== Protein content of cultured Trypanosoma brucei bloodstream-form 2T1 cells (1 to 345 of 2417) ==

These are whole-cell lysates of the parental 2T1 line of Trypanosoma brucei, the African trypanosome species whose subspecies gambiense and rhodesiense cause sleeping sickness (2T1 itself is T. b. brucei, which infects livestock but not humans). 2T1 is a bloodstream-form line engineered to accept tetracycline-inducible RNAi constructs, and here it carries no RNAi construct. It served as the baseline for knockdowns of endocytosis and ESCRT-related genes. Bloodstream-form trypanosomes rely on glycolysis, much of which takes place inside peroxisome-like organelles called glycosomes.

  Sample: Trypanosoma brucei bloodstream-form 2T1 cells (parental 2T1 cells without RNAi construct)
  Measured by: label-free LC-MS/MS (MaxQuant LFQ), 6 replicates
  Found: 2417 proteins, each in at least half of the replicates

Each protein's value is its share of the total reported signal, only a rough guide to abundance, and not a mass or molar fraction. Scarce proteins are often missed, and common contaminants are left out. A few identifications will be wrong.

rank,symbol,protein,share (ppm),seen_in
1,Tb927.1.2390,beta tubulin,31000,6/6
2,Tb927.1.2400,alpha tubulin,29000,6/6
3,Tb927.6.4300,"glyceraldehyde 3-phosphate dehydrogenase, glycosomal",23000,6/6
4,Tb927.11.13500,,22000,6/6
5,Tb927.4.1720,Nucleoside diphosphate kinase 3,20000,6/6
6,Tb927.10.5620,"fructose-bisphosphate aldolase, glycosomal",20000,6/6
7,Tb927.10.2110,elongation factor 1-alpha,18000,6/6
8,Tb927.10.10590,"histone H2B, putative",13000,6/6
9,Tb927.10.10960,"heat shock protein, putative",12000,6/6
10,Tb927.8.3530,glycerol-3-phosphate dehydrogenase,12000,6/6
11,Tb927.5.4260,"histone H4, putative",11000,6/6
12,Tb927.7.2940,"histone H2A, putative",9600,6/6
13,Tb927.11.11330,heat shock protein 70,9500,6/6
14,Tb927.9.12630,"glycerol kinase, glycosomal",9300,6/6
15,Tb927.10.10280,Microtubule-associated repetitive protein 2,8500,6/6
16,Tb927.10.14140,pyruvate kinase 1,8300,6/6
17,Tb927.10.2020,hexokinase,7500,6/6
18,Tb927.10.2890,enolase,7400,6/6
19,Tb927.10.2010,hexokinase,7200,6/6
20,Tb927.3.3270,"ATP-dependent 6-phosphofructokinase, glycosomal",7100,6/6
21,Tb927.1.2550,"histone H3, putative",6900,6/6
22,Tb927.4.1300,Cytoskeleton-associated protein 42 kDa,6000,6/6
23,Tb927.10.6510,"chaperonin HSP60, mitochondrial precursor",6000,6/6
24,Tb927.9.11580,glycosomal membrane protein,5600,6/6
25,Tb927.3.3780,"tryparedoxin 1a, putative",5600,6/6
26,Tb11.v5.0537,"polyubiquitin, putative",5200,6/6
27,Tb927.11.5520,triosephosphate isomerase,5200,6/6
28,Tb927.10.4570,elongation factor 2,5200,6/6
29,Tb927.11.11370,receptor for activated C kinase 1,4900,6/6
30,Tb927.11.7510,"luminal binding protein 1 (BiP), putative",4900,6/6
31,Tb927.9.6290,arginine kinase,4800,6/6
32,Tb927.11.880,cyclophilin a,4400,6/6
33,Tb927.6.1990,"hypothetical protein, conserved",4100,6/6
34,Tb927.9.5860,tryparedoxin peroxidase,3800,6/6
35,Tb927.7.1340,"10 kDa heat shock protein, putative",3800,6/6
36,Tb927.1.700,phosphoglycerate kinase,3700,6/6
37,Tb10.v4.0052,microtubule-associated protein 2,3500,6/6
38,Tb927.6.4140,"paraflagellar rod component, putative",3500,6/6
39,Tb927.10.8230,protein disulfide isomerase 2,3500,6/6
40,Tb927.10.14800,"mitogen-activated protein kinase 9, putative",3400,5/6
41,Tb927.9.13920,kinetoplastid membrane protein 11-1,3200,6/6
42,Tb927.3.3320,"60S ribosomal protein L13, putative",3100,6/6
43,Tb927.4.3590,"translation elongation factor 1-beta, putative",3100,6/6
44,Tb927.1.3830,"glucose-6-phosphate isomerase, glycosomal",3000,6/6
45,Tb927.8.1340,"60S ribosomal protein L7a, putative",3000,6/6
46,Tb927.3.5050,60S ribosomal protein L4,3000,6/6
47,Tb927.3.4330,Paraflagellar rod protein 1-5,2900,6/6
48,Tb927.11.13190,"elongation factor 1 gamma, putative",2900,6/6
49,Tb927.8.7410,"calreticulin, putative",2900,6/6
50,Tb927.11.16130,nucleoside diphosphate kinase,2900,6/6
51,Tb927.10.8940,"flagellum targeting protein kharon1, putative",2900,6/6
52,Tb927.6.990,"cysteine peptidase, Clan CA, family C1, Cathepsin L-like",2900,6/6
53,Tb927.8.5460,Flagellar calcium-binding 44 kDa protein,2900,6/6
54,Tb927.9.190,"variant surface glycoprotein (VSG), putative",2800,6/6
55,Tb927.10.8440,glucose transporter 1B,2800,6/6
56,Tb927.10.5810,"The ARF-like 2 binding protein BART, putative",2800,6/6
57,Tb927.9.10770,polyadenylate-binding protein 2,2700,6/6
58,Tb927.5.1110,"60S ribosomal protein L8, putative",2700,6/6
59,Tb927.11.3600,"40S ribosomal protein S4, putative",2600,6/6
60,Tb927.10.5340,"40S ribosomal protein S18, putative",2600,6/6
61,Tb927.7.5180,"60S ribosomal protein L23a, putative",2600,6/6
62,Tb927.10.190,"40S ribosomal protein S6, putative",2500,6/6
63,Tb927.10.11300,"paraflagellar rod component, putative",2400,6/6
64,Tb927.10.6050,clathrin heavy chain,2400,6/6
65,Tb927.4.2450,protein disulfide isomerase 1,2400,6/6
66,Tb927.8.5010,Paraflagellar rod protein 2-5,2400,6/6
67,Tb927.11.14130,"ribosomal protein L18, putative",2400,6/6
68,Tb927.4.2070,"antigenic protein, putative",2400,6/6
69,Tb927.11.8970,"ribose 5-phosphate isomerase, putative",2400,6/6
70,Tb927.10.16100,"FK506-binding protein (FKBP)-type peptidyl-prolyl isomerase, putative",2300,6/6
71,Tb927.11.9590,"S-adenosylhomocysteine hydrolase, putative",2300,6/6
72,Tb927.10.3940,"40S ribosomal protein S3A, putative",2300,6/6
73,Tb927.3.3450,"ADP-ribosylation factor-like protein 3, putative",2300,6/6
74,Tb927.9.15190,"ribosomal protein L15, putative",2200,6/6
75,Tb927.11.10910,"40S ribosomal protein SA, putative",2200,6/6
76,Tb927.11.14020,nuclear RNA binding domain 2,2200,6/6
77,Tb927.8.1110,"40S ribosomal protein S9, putative",2100,6/6
78,Tb927.10.11390,"60S ribosomal protein L6, putative",2100,6/6
79,Tb927.5.1210,"short-chain dehydrogenase, putative",2100,6/6
80,Tb927.9.8880,actin B,2100,6/6
81,Tb927.11.2060,"60S acidic ribosomal protein P0, putative",2100,6/6
82,Tb927.9.4680,Eukaryotic initiation factor 4A-1,2100,6/6
83,Tb927.10.5380,intraflagellar transport protein 122,2100,6/6
84,Tb927.5.1610,"60S ribosomal protein L13a, putative",2100,6/6
85,Tb927.10.5840,"translation elongation factor 1-beta, putative",2000,6/6
86,Tb927.11.715,"dynein light chain LC8, putative",2000,6/6
87,Tb927.10.1100,"60S ribosomal protein L9, putative",2000,6/6
88,Tb927.4.2040,DNA/RNA-binding protein Alba 3,2000,6/6
89,Tb927.10.14710,"40S ribosomal protein S2, putative",2000,6/6
90,Tb927.10.560,"40S ribosomal proteins S11, putative",2000,6/6
91,Tb927.10.3990,,2000,6/6
92,Tb927.10.6880,"glyceraldehyde 3-phosphate dehydrogenase, cytosolic",1900,6/6
93,Tb927.3.4070,"Pyruvate transporter, putative",1900,6/6
94,Tb927.6.3800,"heat shock 70 kDa protein, mitochondrial precursor, putative",1900,6/6
95,Tb927.7.1750,"60S ribosomal protein L7, putative",1900,6/6
96,Tb927.3.2960,inosine-adenosine-guanosine-nucleosidehydrolase,1900,6/6
97,Tb927.11.2610,Cytoskeleton-associated protein 50 kDa,1900,6/6
98,Tb927.10.7090,"Alternative oxidase, mitochondrial",1800,6/6
99,Tb927.6.4800,"hypothetical protein, conserved",1800,6/6
100,Tb927.10.13800,"hypothetical protein, conserved",1800,6/6
101,Tb927.11.16970,"protein phosphatase 4, putative",1800,6/6
102,Tb927.9.6070,"40S ribosomal protein S3, putative",1800,6/6
103,Tb927.5.4060,"Nicastrin, putative",1800,4/6
104,Tb927.11.6200,"60S ribosomal protein L28, putative",1800,6/6
105,Tb927.9.15170,"60S ribosomal protein L5, putative",1800,6/6
106,Tb927.3.1370,"40S ribosomal protein S25, putative",1800,6/6
107,Tb927.9.14000,"60S ribosomal protein L12, putative",1800,6/6
108,Tb927.7.1050,"40S ribosomal protein S16, putative",1800,6/6
109,Tb927.4.1860,"ribosomal protein S19, putative",1700,6/6
110,Tb927.2.4590,"branched-chain amino acid aminotransferase, putative",1700,6/6
111,Tb927.8.890,Ras-related protein Rab1A,1700,6/6
112,Tb927.8.4430,uridine phosphorylase,1700,6/6
113,Tb11.v5.0636,"C-terminal motor kinesin, putative",1700,6/6
114,Tb927.9.11410,"60S ribosomal protein L23, putative",1700,6/6
115,Tb927.11.17000,AIR9-like protein,1600,6/6
116,Tb927.3.4360,"40S ribosomal protein S15A, putative",1600,6/6
117,Tb927.8.1990,peroxidoxin,1600,6/6
118,Tb927.3.1120,"GTP-binding nuclear protein rtb2, putative",1500,6/6
119,Tb927.11.9530,14-3-3 protein 1,1500,6/6
120,Tb927.10.5480,"60S ribosomal protein L24, putative",1500,6/6
121,Tb927.7.3160,"Cytoplasmic dynein 1 heavy chain (DYNC1H1), putative",1500,4/6
122,Tb927.11.9720,"40S ribosomal protein S27, putative",1500,6/6
123,Tb927.7.2370,"40S ribosomal protein S15, putative",1500,6/6
124,Tb927.7.4520,"Thioredoxin-like, putative",1500,6/6
125,Tb927.10.8640,"Galactose oxidase, central domain containing protein, putative",1500,6/6
126,Tb927.10.12710,"heat shock protein 110, putative",1500,6/6
127,Tb927.9.7620,"60S ribosomal protein L11, putative",1400,6/6
128,Tb927.10.1090,"40S ribosomal protein S23, putative",1400,6/6
129,Tb927.4.2740,"p25-alpha, putative",1400,6/6
130,Tb927.7.5020,"60S ribosomal protein L19, putative",1400,6/6
131,Tb927.6.4980,40S ribosomal protein S14,1400,6/6
132,Tb927.10.4120,60S ribosomal protein L30,1400,6/6
133,Tb927.10.15760,Cytoskeleton-associated protein 36 kDa,1400,6/6
134,Tb927.8.1870,Golgi/lysosome glycoprotein 1,1400,6/6
135,Tb927.11.4460,ALBA-Domain Protein,1300,6/6
136,Tb927.11.6300,"40S ribosomal protein S5, putative",1300,6/6
137,Tb927.9.8420,QM-like protein,1300,6/6
138,Tb927.6.720,"40S ribosomal protein L14, putative",1300,6/6
139,Tb927.9.10230,Co-chaperone protein P23,1300,6/6
140,Tb927.11.740,eukaryotic translation initiation factor 5A,1300,6/6
141,Tb927.9.5690,"60S acidic ribosomal protein, putative",1300,6/6
142,Tb927.11.9730,"60S ribosomal protein L34, putative",1300,6/6
143,Tb927.8.8330,"calpain, putative",1300,6/6
144,Tb927.8.6160,"40S ribosomal protein S8, putative",1300,6/6
145,Tb927.9.2470,nucleolar protein,1300,6/6
146,Tb927.11.11520,glycosomal membrane protein,1300,6/6
147,Tb927.11.8200,"ribosomal protein S26, putative",1300,6/6
148,Tb927.10.4460,"leucine carboxyl methyltransferase, putative",1300,6/6
149,Tb927.11.9710,"60S ribosomal protein L10a, putative",1300,6/6
150,Tb927.9.3990,"ribosomal protein S7, putative",1300,6/6
151,Tb927.11.7380,"glycerol-3-phosphate dehydrogenase (FAD-dependent), mitochondrial",1200,6/6
152,Tb927.9.7110,"GRAM domain containing protein, putative",1200,6/6
153,Tb927.11.1090,"calpain-like protein, putative",1200,6/6
154,Tb927.9.8130,"nascent polypeptide associated complex subunit, putative",1200,6/6
155,Tb927.9.7230,"ADP-ribosylation factor-like protein, putative",1200,6/6
156,Tb927.9.13740,"ADP-ribosylation factor, putative",1200,6/6
157,Tb927.5.1810,lysosomal/endosomal membrane protein p67,1200,6/6
158,Tb927.10.5030,"ubiquitin/ribosomal protein S27a, putative",1200,6/6
159,Tb927.5.2290,"U5 small nuclear ribonucleoprotein 200 kDa helicase, putative",1200,6/6
160,Tb927.11.13050,calmodulin,1200,6/6
161,Tb927.9.12240,"60S ribosomal subunit protein L31, putative",1200,6/6
162,Tb927.7.5790,"protein disulfide isomerase, putative",1200,6/6
163,Tb927.4.2180,"60S ribosomal protein L35a, putative",1200,6/6
164,Tb927.10.14160,Aquaglyceroporin 3,1100,6/6
165,Tb927.8.2540,3-ketoacyl-CoA thiolase,1100,6/6
166,Tb927.4.1800,Mitochondrial ribosomal protein L3,1100,6/6
167,Tb927.9.15210,"ribosomal protein L36, putative",1100,6/6
168,Tb927.11.4300,"60S ribosomal protein L18, putative",1100,6/6
169,Tb927.11.6870,14-3-3 protein 2,1100,6/6
170,Tb927.2.5910,"40S ribosomal protein S13, putative",1100,6/6
171,Tb927.10.10140,"paraflagellar rod component, putative",1100,6/6
172,Tb927.11.14620,"expression site-associated gene 2 (ESAG2) protein, putative",1100,6/6
173,Tb927.5.1000,"ubiquitin-conjugating enzyme E2, putative",1100,6/6
174,Tb927.11.680,"ribosomal protein L21E (60S), putative",1100,6/6
175,Tb927.10.2440,Metacaspase-4,1100,6/6
176,Tb927.11.11980,cytoskeleton-associated protein 15,1100,6/6
177,Tb927.10.7340,"40S ribosomal protein S24E, putative",1100,6/6
178,Tb927.11.15900,"60S ribosomal protein L27, putative",1100,6/6
179,Tb927.10.200,"vacuolar ATP synthase, putative",1100,6/6
180,Tb11.v5.0713,"Retrotransposon hot spot protein 6 (RHS6), putative",1100,6/6
181,Tb927.11.15910,iron superoxide dismutase,1000,6/6
182,Tb927.9.12650,"ubiquitin-activating enzyme E1, putative",1000,6/6
183,Tb927.7.4770,"cyclophilin-type peptidyl-prolyl cis-trans isomerase, putative",1000,6/6
184,Tb927.8.6760,"translationally-controlled tumor protein homolog, putative",1000,6/6
185,Tb927.10.7930,"2,3-bisphosphoglycerate-independent phosphoglycerate mutase",1000,6/6
186,Tb927.10.540,"ATP-dependent RNA helicase SUB2, putative",1000,6/6
187,Tb927.9.9210,"60S ribosomal protein L37, putative",1000,6/6
188,Tb927.11.11250,cytosolic malate dehydrogenase,1000,6/6
189,Tb927.11.3650,"adenylosuccinate synthetase, putative",1000,6/6
190,Tb927.3.3580,"heat shock protein 90, putative",1000,6/6
191,Tb927.11.11830,"40S ribosomal protein S17, putative",1000,6/6
192,Tb927.11.4700,prostaglandin f synthase,1000,6/6
193,Tb927.11.11725,ribosomal protein S14p/S29e,990,6/6
194,Tb927.7.1300,"protein disulfide isomerase, putative",980,6/6
195,Tb927.6.4500,"conserved repeat domain containing protein, putative",980,6/6
196,Tb927.11.7685,ribosomal protein S10p/S20,970,6/6
197,Tb927.2.4230,"NUP-1 protein, putative",970,6/6
198,Tb927.1.3950,alanine aminotransferase,970,6/6
199,Tb927.2.340,"retrotransposon hot spot protein 4 (RHS4), putative",960,6/6
200,Tb927.10.270,"60S ribosomal protein L32, putative",950,6/6
201,Tb927.9.11490,60S ribosomal protein L29,950,6/6
202,Tb927.10.8430,"40S ribosomal protein S12, putative",950,6/6
203,Tb927.9.11270,"t- complex protein 1 (eta subunit), putative",940,6/6
204,Tb927.10.3660,aspartate aminotransferase,930,6/6
205,Tb927.1.2260,small myristoylated protein 1-2,930,6/6
206,Tb927.2.4210,Phosphoenolpyruvate carboxykinase,920,6/6
207,Tb927.4.2530,"hypothetical protein, conserved",910,6/6
208,Tb927.7.3550,"cytoskeleton associated protein, putative",910,6/6
209,Tb927.8.5580,"N-terminal region of Chorein, a TM vesicle-mediated sorter/Integral peroxisomal membrane peroxin, putative",900,6/6
210,Tb927.6.2790,L-threonine 3-dehydrogenase,900,6/6
211,Tb927.8.3150,"T-complex protein 1, gamma subunit, putative",900,6/6
212,Tb927.8.6390,acyl-protein thioesterase-like,890,6/6
213,Tb927.7.2650,Cytoskeleton associated protein 51V,890,6/6
214,Tb927.6.2720,"calcium-binding protein, putative",890,6/6
215,Tb927.2.2770,"hypothetical protein, conserved",890,6/6
216,Tb927.10.5370,"40S ribosomal protein S10, putative",880,6/6
217,Tb927.9.7520,"hypothetical protein, conserved",880,6/6
218,Tb927.11.4820,"60S ribosomal protein L17, putative",880,6/6
219,Tb927.8.6240,STOP axonemal protein,870,6/6
220,Tb927.6.4390,"kinesin, putative",870,6/6
221,Tb927.11.4450,ALBA-Domain Protein,860,6/6
222,Tb927.10.16120,inosine-5-monophosphate dehydrogenase,860,6/6
223,Tb927.9.14370,"60S ribosomal protein L26, putative",860,6/6
224,Tb927.1.120,"retrotransposon hot spot protein 4 (RHS4), putative",850,6/6
225,Tb927.11.7350,Histone H2B variant V,840,6/6
226,Tb927.11.1900,"T-complex protein 1, beta subunit, putative",830,6/6
227,Tb927.11.9700,"transcription factor BTF3, putative",830,6/6
228,Tb927.9.4210,fatty acyl CoA synthetase 3,820,6/6
229,Tb927.11.11680,"2-oxoglutarate dehydrogenase E2 component, putative",820,6/6
230,Tb927.11.11690,"Vacuolar proton pump subunit B, putative",820,6/6
231,Tb927.9.8740,Double RNA binding domain protein 3,810,6/6
232,Tb927.7.4500,"PX domain containing protein, putative",810,6/6
233,Tb927.2.2520,Mitochondrial outer membrane protein porin 2,800,6/6
234,GSK3,Glycogen synthase kinase 3,790,6/6
235,Tb927.9.10310,mitochondrial carrier protein 11,790,6/6
236,Tb927.8.5260,"60S ribosomal protein L39, putative",780,6/6
237,Tb927.10.6370,"60S ribosomal proteins L37, putative",780,6/6
238,Tb927.10.1990,"major vault protein, putative",770,6/6
239,ENCR,Putative enoyl-CoA reductase,770,6/6
240,Tb927.6.5070,Cytoskeleton-associated protein 52 kDa,770,6/6
241,Tb927.11.2650,"heat shock protein 84, putative",770,6/6
242,Tb927.2.5160,Chaperone protein DnaJ 2,760,6/6
243,Tb927.3.3560,"U-box domain containing protein, putative",760,6/6
244,Tb927.3.930,"dynein heavy chain, putative",760,6/6
245,Tb927.11.550,"Suppressor of clathrin deficiency 6, putative",760,6/6
246,Tb927.8.1600,"lysyl-tRNA synthetase, putative",750,6/6
247,Tb927.8.2280,Present in the outer mitochondrial membrane proteome 39-4,740,6/6
248,Tb927.2.100,"retrotransposon hot spot protein 1 (RHS1), putative",740,6/6
249,Tb927.9.9630,"TPR repeat/Tetratricopeptide repeat, putative",740,6/6
250,Tb927.10.6070,universal minicircle sequence binding protein 1,740,6/6
251,Tb927.6.3150,Hydin,740,6/6
252,Tb927.11.1980,zinc finger protein ZC3H41,730,6/6
253,Tb927.11.16760,"T-complex protein 1, alpha subunit, putative",730,6/6
254,Tb927.5.2940,"stress-induced protein sti1, putative",730,6/6
255,Tb927.10.12820,"hypothetical protein, conserved",710,6/6
256,Tb927.11.6510,"40S ribosomal protein S21, putative",710,6/6
257,Tb927.2.6090,60S ribosomal protein L44,710,6/6
258,Tb927.10.3210,"delta-1-pyrroline-5-carboxylate dehydrogenase, putative",700,6/6
259,Tb927.7.6910,"Phosphatidylinositol 4-phosphate 5-kinase, putative",700,6/6
260,Tb927.11.14950,zinc finger protein 2,680,6/6
261,Tb927.11.14250,"T-complex protein 1, epsilon subunit, putative",680,6/6
262,Tb927.10.9570,"paraflagellar rod component, putative",680,6/6
263,Tb927.9.8950,"metallo- peptidase, Clan M- Family M48",670,6/6
264,Tb927.5.3400,calcium-translocating P-type ATPase,670,6/6
265,FAZ1,Flagellar attachment zone protein 1,660,6/6
266,Tb927.9.13380,Autophagy-related protein 24,660,6/6
267,Tb927.5.900,"oligosaccharyl transferase subunit, putative",660,6/6
268,Tb927.8.6660,"paraflagellar rod component, putative",650,6/6
269,Tb927.10.14840,Mitochondrial ADP/ATP carrier protein 5a,650,6/6
270,Tb927.9.3770,"hypothetical protein, conserved",650,6/6
271,Tb927.3.5180,ADF/Cofilin,650,6/6
272,Tb927.11.11010,"hypothetical protein, conserved",640,6/6
273,Tb927.11.6590,"metallo-peptidase, Clan MF, Family M17",640,6/6
274,Tb927.2.470,"retrotransposon hot spot protein 4 (RHS4), putative",630,6/6
275,Tb927.3.4720,dynamin-like protein 1,630,6/6
276,Tb927.10.3260,"Long-chain-fatty-acid--CoA ligase 5 (EC 6.2.1.3) (Long-chain acyl-CoA synthetase 5) (LACS 5), putative",630,6/6
277,Tb927.10.5770,Valosin-containing protein,630,6/6
278,Tb927.11.900,"isocitrate dehydrogenase, putative",620,6/6
279,Tb927.9.1850,"60S ribosomal protein L35, putative",620,5/6
280,Tb927.11.4610,protein kinase A regulatory subunit,620,6/6
281,Tb927.7.1110,"asparagine synthetase a, putative",620,6/6
282,Tb927.10.1060,"T-complex protein 1, delta subunit, putative",620,6/6
283,Tb927.6.1570,"2-hydroxy-3-oxopropionate reductase, putative",610,6/6
284,Tb927.5.800,"casein kinase I, isoform 2",610,6/6
285,Tb927.9.9860,"170 kDa glucose-regulated protein, putative",610,6/6
286,Tb927.10.12960,Ras-related protein Rab5A,610,6/6
287,Tb927.8.610,"hypothetical protein, conserved",600,4/6
288,Tb927.11.3240,"T-complex protein 1, zeta subunit, putative",600,6/6
289,Tb927.7.7040,"methylthioadenosine phosphorylase, putative",600,6/6
290,Tb927.3.2230,"succinyl-CoA synthetase alpha subunit, putative",600,6/6
291,Tb927.6.3650,"ADP-ribosylation factor-like protein 3C, putative",600,6/6
292,Tb927.5.1160,"Degradation arginine-rich protein for mis-folding, putative",590,6/6
293,Tb927.3.5340,"Hsc70-interacting protein (Hip), putative",590,6/6
294,Tb927.10.3710,proteasome activator protein PA26,590,6/6
295,Tb927.3.3790,"EF-hand domain pair, putative",580,6/6
296,Tb927.11.3310,"ubiquitin-conjugating enzyme, putative",580,6/6
297,Tb927.11.14090,Double RNA binding domain protein 18,580,6/6
298,Tb927.7.710,"heat shock 70 kDa protein, putative",580,6/6
299,Tb927.1.1560,"vesicular-fusion protein nsf, putative",580,6/6
300,Tb927.6.4440,RNA-binding protein 42 (RNA-binding motif protein 42),570,6/6
301,Tb927.4.870,"dynein heavy chain, putative",570,6/6
302,Tb927.3.3190,"Serine/threonine-protein kinase NEK7, putative",570,6/6
303,Tb927.9.13990,"RNA-binding protein, putative",570,6/6
304,Tb927.9.7770,spermidine synthase,570,6/6
305,Tb927.9.13610,"helicase, putative",570,6/6
306,Tb927.11.13780,profilin,570,6/6
307,Tb927.11.1840,Cytoskeleton-associated protein 46 kDa,560,6/6
308,Tb927.10.8190,"T-complex protein 1, theta subunit, putative",560,6/6
309,Tb927.2.2160,"paraflagellar rod component, putative",560,6/6
310,Tb927.3.1010,Cytoskeleton-associated protein 64 kDa,560,6/6
311,Tb927.7.1130,trypanothione/tryparedoxin dependent peroxidase 2,560,6/6
312,Tb927.1.2670,paralyzed flagella 16,550,6/6
313,Tb927.11.14100,Double RNA-binding domain containing protein 4,550,6/6
314,Tb927.10.7410,succinyl-CoA ligase,550,6/6
315,Tb927.5.630,"acidic phosphatase, putative",550,6/6
316,Tb927.7.4570,inosine-guanine nucleoside hydrolase,540,6/6
317,Tb927.6.4920,S-adenosylmethionine synthetase,540,6/6
318,Tb927.8.6060,2-amino-3-ketobutyrate coenzyme A ligase,540,6/6
319,Tb927.9.7720,predicted tetratricopeptide repeat protein,540,6/6
320,Tb927.2.1080,"retrotransposon hot spot protein 5 (RHS5), putative",540,6/6
321,Tb927.7.7460,ZC3H41-associated protein,530,6/6
322,Tb927.11.7170,seryl-tRNA synthetase,530,6/6
323,Tb927.10.13790,"hypothetical protein, conserved",530,6/6
324,Tb10.v4.0035,"stress-inducible protein STI1-like, putative",530,6/6
325,Tb927.8.4890,"endoplasmic reticulum oxidoreductin, putative",520,6/6
326,Tb927.11.3510,"hypothetical protein, conserved",520,6/6
327,Tb927.2.4710,"RNA-binding protein, putative",520,6/6
328,Tb927.11.9400,"hypothetical protein, conserved",520,6/6
329,Tb927.5.1460,"Possible lysine decarboxylase, putative",520,6/6
330,Tb927.10.6060,universal minicircle sequence binding protein 2,520,6/6
331,Tb927.7.4070,"cysteine peptidase, Clan CA, family C2, putative",520,6/6
332,Tb927.7.7140,"Vta1 like, putative",510,6/6
333,Tb927.9.12110,"6-phosphogluconate dehydrogenase, decarboxylating",510,6/6
334,Tb927.7.6360,histone H2A variant Z,510,6/6
335,Tb927.8.4330,small GTP-binding protein Rab11,510,6/6
336,Tb927.11.760,"protein phosphatase 2C, putative",500,6/6
337,Tb927.11.9860,"EF-hand domain pair, putative",500,6/6
338,Tb927.11.15420,eukaryotic translation initiation factor 3 subunit k,500,6/6
339,Tb927.10.14550,ATP-dependent RNA helicase HEL67,500,6/6
340,Tb927.9.9550,EnigmRBP2,500,6/6
341,Tb927.7.4480,"adenosine 5-monophosphoramidase, putative",490,6/6
342,Tb927.11.11480,"Trichohyalin, putative",490,6/6
343,Tb927.9.11600,glycosomal membrane protein,490,6/6
344,Tb927.10.730,"ATP synthase, putative",480,6/6
345,Tb927.7.3450,protein I/6,480,6/6

Tubulins and glycosomal glycolytic enzymes (GAPDH, aldolase, hexokinase, glycerol kinase, phosphofructokinase) lead the list, as expected for a bloodstream-form cell that gets its energy from glycolysis. Paraflagellar rod components and microtubule-associated proteins also rank high, reflecting the flagellum and subpellicular cytoskeleton. The variant surface glycoprotein, usually the most abundant protein of this stage, does not appear among the top entries, likely because the search database came from a different strain than the one these cells derive from.